== Danio rerio sh3gl1b (SH3-domain GRB2-like 1b) ==

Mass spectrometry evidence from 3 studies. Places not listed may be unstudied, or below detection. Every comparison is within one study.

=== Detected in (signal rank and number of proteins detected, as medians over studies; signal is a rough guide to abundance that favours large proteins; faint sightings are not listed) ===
- larval trunk	rank 1600 of 5700 (1 study)
- atrium	rank 2000 of 5300 (1 study)
- ventricle	rank 2400 of 5000 (1 study)
- PAC2 cells	rank 3000 of 6400 (1 study)

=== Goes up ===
- day 28 (late stationary phase) vs day 4 (early exponential phase) — zebrafish PAC2 embryonic cell line cultured cells — 1.6-fold (n=3)